**Plasmodium falciparum Putative histone-lysine N-methyltransferase 1 (SET1) [C6KTD2]**

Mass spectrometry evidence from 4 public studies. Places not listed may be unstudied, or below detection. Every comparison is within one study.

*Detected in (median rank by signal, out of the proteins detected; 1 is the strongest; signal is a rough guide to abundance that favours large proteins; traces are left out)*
- cultured cells: #2200 of 3500 (1 study)
- asexual blood stage (Plasmodium falciparum with Homo sapiens): #3400 of 5900 (1 study)
- gametocytes: #3000 of 4300 (1 study)

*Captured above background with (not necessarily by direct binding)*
- PHD2-GFP pull-down vs control beads, in GFP-trap pull-downs from nuclear extract of mixed-stage asexual Plasmodium falciparum 3D7 parasites: 2.2-fold (n=4)
- PF3D7_1451200-GFP pull-down vs control beads, in GFP-trap pull-downs from nuclear extract of mixed-stage asexual Plasmodium falciparum 3D7 parasites: 2.9-fold (n=4)